## IMB4 – ARM repeat superfamily protein, Arabidopsis thaliana [Q8W498]

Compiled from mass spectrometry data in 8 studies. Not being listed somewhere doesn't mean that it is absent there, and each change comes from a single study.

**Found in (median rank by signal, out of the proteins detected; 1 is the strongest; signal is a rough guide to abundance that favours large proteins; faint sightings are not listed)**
- seedling; rank 2100 of 5800 (3 studies, 2000 to 2500)
- mature pollen; rank 2200 of 3700 (1 study)
- root; rank 2600 of 4800 (1 study)
- seed; rank 4700 of 7800 (1 study)

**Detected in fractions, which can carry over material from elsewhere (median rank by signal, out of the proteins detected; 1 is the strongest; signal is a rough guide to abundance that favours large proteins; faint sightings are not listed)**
- cell suspension culture, soluble fraction; rank 1500 of 6000 (1 study)

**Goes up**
- seeds of Arabidopsis thaliana accession Col-0 | imbibed (48 h) vs freshly harvested seeds, polysomal fraction | 7-fold (n=3)

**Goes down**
- seeds of Arabidopsis thaliana accession Cvi-0 vs seeds of Arabidopsis thaliana accession Col-0 | Cvi-0 vs Col-0, imbibed seeds, monosomal fraction | 3.9-fold (n=3)
- seeds of Arabidopsis thaliana accession Cvi-0 vs seeds of Arabidopsis thaliana accession Col-0 | Cvi-0 vs Col-0, imbibed seeds, polysomal fraction | 3.6-fold (n=3)